Title: Oryctolagus cuniculus ATP-dependent (S)-NAD(P)H-hydrate dehydratase (CARKD)

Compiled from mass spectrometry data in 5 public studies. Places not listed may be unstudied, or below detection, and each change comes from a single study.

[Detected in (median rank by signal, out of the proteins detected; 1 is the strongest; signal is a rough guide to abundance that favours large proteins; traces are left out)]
  liver (Oryctolagus cuniculus with Rabbit haemorrhagic disease virus) [rank 330 of 1200 (1 study)]
  seminal plasma [rank 250 of 460 (1 study)]
  liver [rank 370 of 800 (3 studies, 310 to 420)]
  heart left ventricle [rank 980 of 4300 (1 study)]